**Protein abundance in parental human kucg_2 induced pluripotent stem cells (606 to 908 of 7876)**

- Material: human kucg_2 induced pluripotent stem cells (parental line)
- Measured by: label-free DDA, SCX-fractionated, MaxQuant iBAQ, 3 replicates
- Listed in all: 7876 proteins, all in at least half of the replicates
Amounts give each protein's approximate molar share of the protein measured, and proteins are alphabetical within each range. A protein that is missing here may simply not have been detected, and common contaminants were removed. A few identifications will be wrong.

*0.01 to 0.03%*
- ABCE1 [P61221]
- ACAA2 [P42765]
- ACOT13 [Q9NPJ3]
- ACOT7 [O00154]
- ACTN1 [P12814]
- ADSL [P30566]
- AHSA1 [O95433]
- AIF1L [Q9BQI0]
- AIMP2 [Q13155]
- AK2 [P54819]
- AK4 [P27144]
- AKR1A1 [P14550]
- ALDH18A1 [P54886]
- ALDH1B1 [P30837]
- ALYREF [Q86V81]
- AP2B1 [P63010]
- API5 [Q9BZZ5]
- ARCN1 [P48444]
- ARL3 [P36405]
- ARPC3 [O15145]
- ASNS [P08243]
- ATP2A2 [P16615]
- ATP5F1D [P30049]
- ATP5PF [P18859]
- ATP6V1A [P38606]
- ATP6V1E1 [P36543]
- BAX [Q07812]
- BCAT1 [P54687]
- BRIX1 [Q8TDN6]
- BZW1 [Q7L1Q6]
- C11orf98 [E9PRG8]
- CAD [P27708]
- CAPNS1 [P04632]
- CASP3 [P42574]
- CBX1 [P83916]
- CCDC6 [Q16204]
- CDK1 [P06493]
- CELF1 [Q92879]
- CHCHD3 [Q9NX63]
- CHMP1B [Q7LBR1]
- CHMP5 [Q9NZZ3]
- CHORDC1 [Q9UHD1]
- CIAPIN1 [Q6FI81]
- CIRBP [Q14011]
- CISD2 [Q8N5K1]
- CLTB [P09497]
- CNPY2 [Q9Y2B0]
- CORO1C [Q9ULV4]
- COX17 [Q14061]
- COX6B1 [P14854]
- CRKL [P46109]
- CSDE1 [O75534]
- CSNK2B [P67870]
- CTBP2 [P56545]
- CTPS1 [P17812]
- CTTN [Q14247]
- CUTA [O60888]
- CYB5B [O43169]
- CYP2S1 [Q96SQ9]
- DAD1 [P61803]
- DAZAP1 [Q96EP5]
- DCUN1D5 [Q9BTE7]
- DDB1 [Q16531]
- DDOST [P39656]
- DDX1 [Q92499]
- DDX18 [Q9NVP1]
- DDX6 [P26196]
- DHCR7 [Q9UBM7]
- DNAJA2 [O60884]
- DNAJC8 [O75937]
- DPPA4 [Q7L190]
- DRG1 [Q9Y295]
- DYNC1H1 [Q14204]
- EDF1 [O60869]
- EEF1E1 [O43324]
- EFTUD2 [Q15029]
- EIF2S2 [P20042]
- EIF3B [P55884]
- EIF3C/EIF3CL [Q99613]
- EIF3D [O15371]
- EIF3I [Q13347]
- EIF3J [O75822]
- EIF3K [Q9UBQ5]
- EIF3M [Q7L2H7]
- EIF4B [P23588]
- EIF5 [P55010]
- EIF6 [P56537]
- ENSA [O43768]
- EPRS1 [P07814]
- ETF1 [P62495]
- ETFA [P13804]
- EWSR1 [Q01844]
- F11R [Q9Y624]
- FADS2 [O95864]
- FAM162A [Q96A26]
- FBL [P22087]
- FEN1 [P39748]
- FGF2 [P09038]
- FH [P07954]
- FKBP2 [P26885]
- FLNB [O75369]
- GCSH [P23434]
- GFPT1 [Q06210]
- GLOD4 [Q9HC38]
- GMPS [P49915]
- GNAI2 [P04899]
- GNB4 [Q9HAV0]
- GOT1 [P17174]
- GSPT1 [P15170]
- GSTO1 [P78417]
- GTF2I [P78347]
- HADHA [P40939]
- HADHB [P55084]
- HDGF [P51858]
- HIKESHI [Q53FT3]
- HMGA2 [P52926]
- HPRT1 [P00492]
- HSPA6/HSPA7 [P17066]
- IARS1 [P41252]
- IDI1 [Q13907]
- IMMT [Q16891]
- IPO4 [Q8TEX9]
- IPO7 [O95373]
- IQGAP1 [P46940]
- IST1 [P53990]
- ISYNA1 [Q9NPH2]
- JPT1 [Q9UK76]
- JPT2 [Q9H910]
- KPNA4 [O00629]
- KPNA6 [O60684]
- KRT19 [P08727]
- LAMP1 [P11279]
- LARS1 [Q9P2J5]
- LMAN2 [Q12907]
- LMNB2 [Q03252]
- LPCAT1 [Q8NF37]
- LRPAP1 [P30533]
- LSM8 [O95777]
- LTA4H [P09960]
- LYPLA2 [O95372]
- MACROH2A1 [O75367]
- MAD2L1 [Q13257]
- MANF [P55145]
- MARCKS [P29966]
- MESD [Q14696]
- MLEC [Q14165]
- MLLT11 [Q13015]
- MSH2 [P43246]
- MSH6 [P52701]
- MTAP [Q13126]
- MYBBP1A [Q9BQG0]
- NAA15 [Q9BXJ9]
- NAP1L4 [Q99733]
- NDUFA5 [Q16718]
- NDUFB5 [O43674]
- NDUFS3 [O75489]
- NHERF1 [O14745]
- NIPSNAP1 [Q9BPW8]
- NLN [Q9BYT8]
- NOLC1 [Q14978]
- NPC2 [P61916]
- NPEPPS [P55786]
- NUDCD2 [Q8WVJ2]
- NUDT21 [O43809]
- NUP93 [Q8N1F7]
- OCIAD2 [Q56VL3]
- PAFAH1B3 [Q15102]
- PBDC1 [Q9BVG4]
- PCMT1 [P22061]
- PDAP1 [Q13442]
- PDCD5 [O14737]
- PDHA1 [P08559]
- PFAS [O15067]
- PFDN5 [Q99471]
- PFDN6 [O15212]
- PFKP [Q01813]
- PFN2 [P35080]
- PGAM5 [Q96HS1]
- PHF5A [Q7RTV0]
- PIN4 [Q9Y237]
- PLS3 [P13797]
- POU5F1 [Q01860]
- PPIL1 [Q9Y3C6]
- PPM1G [O15355]
- PPT1 [P50897]
- PRDX4 [Q13162]
- PRPF19 [Q9UMS4]
- PRPF8 [Q6P2Q9]
- PRPS1 [P60891]
- PSMC3 [P17980]
- PSMC4 [P43686]
- PSMD1 [Q99460]
- PSMD11 [O00231]
- PSMD12 [O00232]
- PSMD13 [Q9UNM6]
- PSMD2 [Q13200]
- PSMD4 [P55036]
- PSMD7 [P51665]
- PSMD8 [P48556]
- PSME1 [Q06323]
- PSPC1 [Q8WXF1]
- PSPH [P78330]
- PTRH2 [Q9Y3E5]
- PUF60 [Q9UHX1]
- RAB13 [P51153]
- RAB2A [P61019]
- RAB4A [P20338]
- RALA [P11233]
- RALY [Q9UKM9]
- RBM14 [Q96PK6]
- RBM39 [Q14498]
- RBX1 [P62877]
- RCC1 [P18754]
- RCN1 [Q15293]
- RCN2 [Q14257]
- REEP5 [Q00765]
- RER1 [O15258]
- RIDA [P52758]
- RPA2 [P15927]
- RPA3 [P35244]
- RRS1 [Q15050]
- SAE1 [Q9UBE0]
- SAP18 [O00422]
- SAR1A [Q9NR31]
- SARS1 [P49591]
- SDHB [P21912]
- SEC61A1 [P61619]
- SEPTIN2 [Q15019]
- SERPINB9 [P50453]
- SF3A1 [Q15459]
- SF3A3 [Q12874]
- SF3B1 [O75533]
- SF3B3 [Q15393]
- SF3B5 [Q9BWJ5]
- SF3B6 [Q9Y3B4]
- SFXN1 [Q9H9B4]
- SGTA [O43765]
- SH3BGRL [O75368]
- SLC16A1 [P53985]
- SLC1A5 [Q15758]
- SLC25A1 [P53007]
- SLC25A13 [Q9UJS0]
- SLC25A5 [P05141]
- SLC38A2 [Q96QD8]
- SMARCA5 [O60264]
- SMARCC1 [Q92922]
- SMS [P52788]
- SNRNP200 [O75643]
- SNRPB2 [P08579]
- SNRPC [P09234]
- SORD [Q00796]
- SPCS3 [P61009]
- SPTAN1 [Q13813]
- SPTBN1 [Q01082]
- SRM [P19623]
- SRSF6 [Q13247]
- SSR4 [P51571]
- STK26 [Q9P289]
- STMN2 [Q93045]
- STOML2 [Q9UJZ1]
- STT3A [P46977]
- SUGT1 [Q9Y2Z0]
- SUPT16H [Q9Y5B9]
- SURF4 [O15260]
- TCEA1 [P23193]
- TECR [Q9NZ01]
- THRAP3 [Q9Y2W1]
- TIAL1 [Q01085]
- TIMM44 [O43615]
- TIMM8A [O60220]
- TIMM8B [Q9Y5J9]
- TMED2 [Q15363]
- TMEM256 [Q8N2U0]
- TMEM33 [P57088]
- TMEM97 [Q5BJF2]
- TMPO [P42166]
- TNPO1 [Q92973]
- TOMM40 [O96008]
- TOP1 [P11387]
- TPD52L2 [O43399]
- TPM2 [Q5TCU3]
- TRAP1 [Q12931]
- TRIM4 [Q9C037]
- TRMT112 [Q9UI30]
- TSN [Q15631]
- TUBA1A/TUBA3D/TUBA3C [Q71U36]
- TXNDC12 [O95881]
- UBE2K [P61086]
- UBE2M [P61081]
- UGDH [O60701]
- UQCC3 [Q6UW78]
- UQCRC1 [P31930]
- UQCRFS1/UQCRFS1P1 [P47985]
- UQCRQ [O14949]
- USP14 [P54578]
- USP5 [P45974]
- VARS1 [P26640]
- VDAC3 [Q9Y277]
- VPS26A [O75436]
- WARS1 [P23381]
- WDR77 [Q9BQA1]
- YBX3 [P16989]
- ZYX [Q15942]